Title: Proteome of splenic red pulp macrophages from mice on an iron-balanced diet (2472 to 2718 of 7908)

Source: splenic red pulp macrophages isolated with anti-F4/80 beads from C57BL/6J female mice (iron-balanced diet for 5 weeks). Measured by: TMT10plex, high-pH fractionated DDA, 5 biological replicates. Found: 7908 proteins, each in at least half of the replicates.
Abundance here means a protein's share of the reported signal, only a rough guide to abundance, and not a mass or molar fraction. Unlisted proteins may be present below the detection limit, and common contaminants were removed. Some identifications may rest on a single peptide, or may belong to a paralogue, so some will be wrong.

* Nat2 – Arylamine N-acetyltransferase 2	110 ppm
* Plekha2 – Pleckstrin homology domain-containing family A member 2	110 ppm
* Slc12a9 – Solute carrier family 12 member 9	110 ppm
* Stap1 – Signal-transducing adaptor protein 1	110 ppm
* Larp1 – La-related protein 1	110 ppm
* Arhgef7 – Rho guanine nucleotide exchange factor (GEF7), isoform CRA_a	110 ppm
* Wdr46 – WD repeat-containing protein 46	110 ppm
* Sar1a – GTP-binding protein SAR1a	110 ppm
* Abi3 – ABI gene family member 3	110 ppm
* Exoc4 – Exocyst complex component 4	110 ppm
* Rbbp7 – Histone-binding protein RBBP7	110 ppm
* Wrnip1 – ATPase WRNIP1	110 ppm
* Engase – Cytosolic endo-beta-N-acetylglucosaminidase	110 ppm
* Rdh11 – Retinol dehydrogenase 11	110 ppm
* Chid1 – Chitinase domain-containing protein 1	100 ppm
* RtcA – RNA 3'-terminal phosphate cyclase	100 ppm
* Lpcat1 – Lysophosphatidylcholine acyltransferase 1	100 ppm
* Ciao3 – Cytosolic iron-sulfur assembly component 3	100 ppm
* Tlr2 – Toll-like receptor	100 ppm
* Rtn1 – Reticulon	100 ppm
* Rap2b – Ras-related protein Rap-2b	100 ppm
* Ncapg – Protein Ncapg	100 ppm
* Tbk1 – Serine/threonine-protein kinase TBK1	100 ppm
* Dicer1 – Endoribonuclease Dicer	100 ppm
* IntS13 – Integrator complex subunit 13	100 ppm
* Recql – ATP-dependent DNA helicase Q1	100 ppm
* Hectd3 – E3 ubiquitin-protein ligase HECTD3	100 ppm
* Psd4 – PH and SEC7 domain-containing protein 4	100 ppm
* Tbl3 – Transducin beta-like protein 3	100 ppm
* Ggct – Gamma-glutamylcyclotransferase	100 ppm
* Ctdp1 – RNA polymerase II subunit A C-terminal domain phosphatase	100 ppm
* Stat4 – Signal transducer and activator of transcription 4	100 ppm
* Pttg1ip – Pituitary tumor-transforming gene 1 protein-interacting protein	100 ppm
* Scaf4 – SR-related and CTD-associated factor 4	100 ppm
* Prkaca – cAMP-dependent protein kinase catalytic subunit alpha	100 ppm
* Cab39 – Calcium-binding protein 39	100 ppm
* Nfxl1 – Protein Nfxl1	100 ppm
* Rpl27a – Large ribosomal subunit protein uL15	100 ppm
* Men1 – Menin	100 ppm
* Col6a3 – Protein Col6a3	100 ppm
* Ccdc86 – Coiled-coil domain-containing protein 86	100 ppm
* Pip4k2b – Phosphatidylinositol 5-phosphate 4-kinase type-2 beta	100 ppm
* Actr1b – Beta-centractin	100 ppm
* Alg9 – Alpha-1,2-mannosyltransferase ALG9	100 ppm
* Kras – GTPase KRas	100 ppm
* Smpdl3a – Cyclic GMP-AMP phosphodiesterase SMPDL3A	100 ppm
* Ctsl – Procathepsin L	100 ppm
* Rmc1 – Protein 3110002H16Rik	100 ppm
* Trim65 – E3 ubiquitin-protein ligase TRIM65	100 ppm
* Ep400 – E1A-binding protein p400	100 ppm
* Avl9 – Late secretory pathway protein AVL9 homolog	100 ppm
* Metap1 – Methionine aminopeptidase 1	100 ppm
* Parg – Poly (ADP-ribose) glycohydrolase, isoform CRA_c	100 ppm
* Ccdc88c – Protein Daple	100 ppm
* Ndufa12 – NADH dehydrogenase [ubiquinone] 1 alpha subcomplex subunit 12	100 ppm
* Aip – AH receptor-interacting protein	100 ppm
* Ptpn7 – Tyrosine-protein phosphatase non-receptor type 7	100 ppm
* Gripap1 – GRIP1-associated protein 1	100 ppm
* Rps29 – Small ribosomal subunit protein uS14	100 ppm
* Mapk9 – Mitogen-activated protein kinase 9	100 ppm
* Trappc2l – Trafficking protein particle complex subunit 2-like protein	100 ppm
* Hdhd2 – Haloacid dehalogenase-like hydrolase domain-containing protein 2	100 ppm
* Cd3e – CD3 antigen epsilon polypeptide	100 ppm
* Synrg – Synergin gamma	100 ppm
* Gmppa – Mannose-1-phosphate guanylyltransferase regulatory subunit alpha	100 ppm
* Syngr2 – Synaptogyrin 2, isoform CRA_c	100 ppm
* Fundc2 – FUN14 domain-containing protein 2	100 ppm
* Cope – Coatomer subunit epsilon	100 ppm
* Ak2 – Adenylate kinase 2, mitochondrial	100 ppm
* Rpl35 – Large ribosomal subunit protein uL29	100 ppm
* Rassf4 – Ras association domain-containing protein 4	100 ppm
* Clip2 – CAP-Gly domain-containing linker protein 2	100 ppm
* Pfkfb4 – 6-phosphofructo-2-kinase/fructose-2,6-bisphosphatase 4	100 ppm
* Iigp1 – Interferon-gamma-inducible GTPase Ifgga1 protein	100 ppm
* Ipo4 – Importin-4	100 ppm
* Stx5 – Syntaxin-5	100 ppm
* Acot13 – Acyl-coenzyme A thioesterase 13	100 ppm
* Ggt5 – Glutathione hydrolase 5 proenzyme	100 ppm
* Rpl22 – Large ribosomal subunit protein eL22	100 ppm
* Tbc1d10c – Carabin	100 ppm
* Tab1 – TGF-beta-activated kinase 1 and MAP3K7-binding protein 1	100 ppm
* Nelfe – Negative elongation factor E	100 ppm
* Fbxo6 – F-box only protein 6	100 ppm
* S100a13 – Protein S100-A13	100 ppm
* Prpf39 – Pre-mRNA-processing factor 39	100 ppm
* Hdhd5 – Haloacid dehalogenase-like hydrolase domain-containing 5	100 ppm
* Asns – Asparagine synthetase [glutamine-hydrolyzing]	100 ppm
* Kif4 – Chromosome-associated kinesin KIF4	100 ppm
* Scaf8 – SR-related and CTD-associated factor 8	100 ppm
* Tgfb1 – Transforming growth factor beta-1 proprotein	100 ppm
* Rab27b – RAB27b, member RAS oncogene family, isoform CRA_a	100 ppm
* Usp3 – Ubiquitin carboxyl-terminal hydrolase 3	100 ppm
* Ranbp9 – Ran-binding protein 9	100 ppm
* Ubr7 – Putative E3 ubiquitin-protein ligase UBR7	100 ppm
* Pycard – Apoptosis-associated speck-like protein containing CARD	100 ppm
* Gba2 – Non-lysosomal glucosylceramidase	100 ppm
* Dcaf7 – DDB1- and CUL4-associated factor 7	100 ppm
* Septin5 – Septin-5	100 ppm
* Igkc – Immunoglobulin kappa constant	100 ppm
* Trappc3 – Trafficking protein particle complex subunit 3	100 ppm
* Ssbp1 – Single-stranded DNA-binding protein	100 ppm
* Vps8 – Vacuolar protein sorting-associated protein 8 homolog	100 ppm
* Paxbp1 – PAX3- and PAX7-binding protein 1	100 ppm
* Cdc23 – CDC23 (Cell division cycle 23, yeast, homolog), isoform CRA_c	99 ppm
* Lgals9 – Galectin	99 ppm
* Eif3k – Eukaryotic translation initiation factor 3 subunit K	99 ppm
* Tmed3 – Transmembrane emp24 domain-containing protein 3	99 ppm
* Gfm2 – Ribosome-releasing factor 2, mitochondrial	99 ppm
* Rpap3 – RNA polymerase II-associated protein 3	99 ppm
* Ifit1 – Antiviral innate immune response effector IFIT1	99 ppm
* Exoc6 – Exocyst complex component 6	99 ppm
* Mad2l1 – MAD2 mitotic arrest deficient-like 1 (Yeast)	99 ppm
* Phkb – Phosphorylase b kinase regulatory subunit beta	99 ppm
* Map2k6 – Dual specificity mitogen-activated protein kinase kinase 6	99 ppm
* Isg20l2 – Interferon-stimulated 20 kDa exonuclease-like 2	99 ppm
* Dctn4 – Dynactin subunit 4	99 ppm
* Tbcel – Tubulin-specific chaperone cofactor E-like protein	99 ppm
* Rab24 – Ras-related protein Rab-24	99 ppm
* Ppp2r1b – Serine/threonine-protein phosphatase 2A 65 kDa regulatory subunit A beta isoform	99 ppm
* Rasa1 – Protein Rasa1	99 ppm
* Iah1 – Isoamyl acetate-hydrolyzing esterase 1 homolog	99 ppm
* Trappc10 – Trafficking protein particle complex subunit 10	99 ppm
* Chmp2b – Charged multivesicular body protein 2b	99 ppm
* Cdk12 – Cyclin-dependent kinase 12	99 ppm
* Fcn1 – Ficolin-1	98 ppm
* Prim1 – DNA primase small subunit	98 ppm
* Nckap1 – Nck-associated protein 1	98 ppm
* Cyb5b – Cytochrome b5 type B	98 ppm
* Clasp1 – CLIP-associating protein 1	98 ppm
* Ppp4c – Serine/threonine-protein phosphatase 4 catalytic subunit	98 ppm
* Abraxas2 – BRISC complex subunit Abraxas 2	98 ppm
* Cd74 – H-2 class II histocompatibility antigen gamma chain	98 ppm
* Nle1 – Notchless protein homolog 1	98 ppm
* G3bp1 – Ras GTPase-activating protein-binding protein 1	98 ppm
* Whsc1l1 – Histone-lysine N-methyltransferase NSD3	98 ppm
* Kctd12b – Potassium channel tetramerisation domain containing 12b	98 ppm
* Chmp2a – Charged multivesicular body protein 2a	98 ppm
* Acp1 – Acp1 protein	98 ppm
* Becn1 – Beclin-1	98 ppm
* Fam213a – Redox-regulatory protein FAM213A	98 ppm
* Ntan1 – Protein N-terminal asparagine amidohydrolase	98 ppm
* Ranbp1 – Ran-specific GTPase-activating protein	97 ppm
* Ehmt2 – Histone-lysine N-methyltransferase EHMT2	97 ppm
* Rtn3 – Reticulon-3	97 ppm
* S100a6 – Protein S100-A6	97 ppm
* Gtf3c3 – General transcription factor IIIC, polypeptide 3	97 ppm
* Tkfc – Triokinase/FMN cyclase	97 ppm
* Ndufaf1 – Complex I intermediate-associated protein 30, mitochondrial	97 ppm
* Aamp – Protein Aamp	97 ppm
* Pgls – 6-phosphogluconolactonase	97 ppm
* Mtf2 – Metal-response element-binding transcription factor 2	97 ppm
* Dus3l – tRNA-dihydrouridine(47) synthase	97 ppm
* Hpcal1 – Hippocalcin-like protein 1	97 ppm
* Pdcl3 – Phosducin-like protein 3	97 ppm
* Gimap1 – GTPase IMAP family member 1	97 ppm
* Cox6c – Cytochrome c oxidase subunit 6C	97 ppm
* Rab3il1 – Guanine nucleotide exchange factor for Rab-3A	97 ppm
* Ube4a – Ubiquitin conjugation factor E4 A	97 ppm
* Mink1 – Misshapen-like kinase 1	97 ppm
* Abcd2 – ATP-binding cassette sub-family D member 2	97 ppm
* Sel1l – Protein sel-1 homolog 1	97 ppm
* Eed – Polycomb protein EED	97 ppm
* Comt – Catechol O-methyltransferase	97 ppm
* Rpl23 – Large ribosomal subunit protein uL14	96 ppm
* Znf143 – Zinc finger protein 143	96 ppm
* Vps50 – Syndetin	96 ppm
* Znf592 – Zinc finger protein 592	96 ppm
* Gabarapl2 – Gamma-aminobutyric acid receptor-associated protein-like 2	96 ppm
* Wdr70 – WD repeat-containing protein 70	96 ppm
* Pno1 – RNA-binding protein PNO1	96 ppm
* Mcts1 – Malignant T-cell-amplified sequence 1	96 ppm
* Gsk3a – Glycogen synthase kinase-3 alpha	96 ppm
* Cdk7 – Cyclin-dependent kinase 7	96 ppm
* Myd88 – Myeloid differentiation primary response protein MyD88	96 ppm
* Ptcd2 – Pentatricopeptide repeat-containing protein 2, mitochondrial	96 ppm
* Hsdl1 – Inactive hydroxysteroid dehydrogenase-like protein 1	96 ppm
* Scarb1 – Scavenger receptor class B member 1	95 ppm
* Mgam – Protein Mgam	95 ppm
* Pdpk1 – 3-phosphoinositide-dependent protein kinase 1	95 ppm
* Xpo5 – Exportin-5	95 ppm
* Tbc1d13 – TBC1 domain family member 13	95 ppm
* Adam17 – Disintegrin and metalloproteinase domain-containing protein 17	95 ppm
* Hmox1 – Heme oxygenase 1	95 ppm
* Sar1b – GTP-binding protein SAR1b	95 ppm
* Ndufs4 – NADH dehydrogenase [ubiquinone] iron-sulfur protein 4, mitochondrial	95 ppm
* Naip2 – Baculoviral IAP repeat-containing protein 1b	95 ppm
* Nit1 – Deaminated glutathione amidase	95 ppm
* Fibp – Acidic fibroblast growth factor intracellular-binding protein	94 ppm
* Zbtb8os – Protein archease	94 ppm
* Wdr3 – WD repeat-containing protein 3	94 ppm
* Eif6 – Eukaryotic translation initiation factor 6	94 ppm
* Rps25 – Small ribosomal subunit protein eS25	94 ppm
* Dock1 – Dedicator of cytokinesis protein 1	94 ppm
* Papss1 – Bifunctional 3'-phosphoadenosine 5'-phosphosulfate synthase 1	94 ppm
* Tmem109 – Voltage-gated monoatomic cation channel TMEM109	94 ppm
* Ints10 – Integrator complex subunit 10	94 ppm
* Arpc3 – Actin-related protein 2/3 complex subunit 3	94 ppm
* Acsl3 – Fatty acid CoA ligase Acsl3	94 ppm
* Clec1b – C-type lectin domain family 1 member B	94 ppm
* Arfgap3 – ADP-ribosylation factor GTPase-activating protein 3	94 ppm
* Qrich1 – Glutamine-rich protein 1	94 ppm
* Acy1 – Aminoacylase-1	94 ppm
* Cyp4f3 – Cytochrome P450 4F3	94 ppm
* Mtpn – Myotrophin	94 ppm
* H2-Ob – IAbeta2 subunit	93 ppm
* Ndufa5 – NADH dehydrogenase [ubiquinone] 1 alpha subcomplex subunit 5	93 ppm
* Abcd3 – ATP-binding cassette sub-family D member 3	93 ppm
* Mospd2 – Motile sperm domain-containing protein 2	93 ppm
* Rab4b – RAB4B, member RAS oncogene family	93 ppm
* Gcc1 – GRIP and coiled-coil domain-containing protein 1	93 ppm
* Zc3h13 – Zinc finger CCCH domain-containing protein 13	93 ppm
* Bsg – Basigin	93 ppm
* Gnl1 – Guanine nucleotide-binding protein-like 1	93 ppm
* Ifit2 – Ifit2 protein	93 ppm
* Ints3 – Integrator complex subunit 3	93 ppm
* Dmxl1 – DmX-like protein 1	93 ppm
* Adrm1b – Proteasomal ubiquitin receptor ADRM1	93 ppm
* Soat1 – Sterol O-acyltransferase 1	93 ppm
* Hells – Lymphocyte-specific helicase	93 ppm
* Stoml2 – Stomatin-like protein 2, mitochondrial	93 ppm
* Hpgd – 15-hydroxyprostaglandin dehydrogenase [NAD(+)]	92 ppm
* Hira – Protein HIRA	92 ppm
* Hps3 – BLOC-2 complex member HPS3	92 ppm
* Prrc1 – Protein PRRC1	92 ppm
* Babam2 – BRISC and BRCA1-A complex member 2	92 ppm
* Taf2 – TAF2 RNA polymerase II, TATA box binding protein (TBP)-associated factor	92 ppm
* Hibadh – 3-hydroxyisobutyrate dehydrogenase, mitochondrial	92 ppm
* Clp1 – Polyribonucleotide 5'-hydroxyl-kinase Clp1	92 ppm
* Fcer1g – High affinity immunoglobulin epsilon receptor subunit gamma	92 ppm
* Ube2z – Ubiquitin-conjugating enzyme E2 Z	92 ppm
* Lancl1 – Glutathione S-transferase LANCL1	92 ppm
* Atp5mg – ATP synthase F(0) complex subunit g, mitochondrial	92 ppm
* Exosc5 – Exosome complex component RRP46	92 ppm
* Dnaaf10 – Dynein axonemal assembly factor 10	92 ppm
* Dglucy – Protein 9030617O03Rik	92 ppm
* Adap2 – Arf-GAP with dual PH domain-containing protein 2	92 ppm
* Pdia5 – Protein disulfide-isomerase A5	92 ppm
* Olfml2b – Olfactomedin-like protein 2B	92 ppm
* Camk2g – Calcium/calmodulin-dependent protein kinase type II subunit gamma	92 ppm
* Gpkow – G-patch domain and KOW motifs-containing protein	92 ppm
* Snx4 – Sorting nexin-4	91 ppm
* Nxpe4 – NXPE family member 4	91 ppm
* Smcr8 – Guanine nucleotide exchange protein SMCR8	91 ppm
* Pls3 – Plastin-3	91 ppm
* Exosc7 – Exosome complex exonuclease RRP42	91 ppm
* Tmf1 – TATA element modulatory factor	91 ppm
* Snrpd3 – Small nuclear ribonucleoprotein Sm D3	91 ppm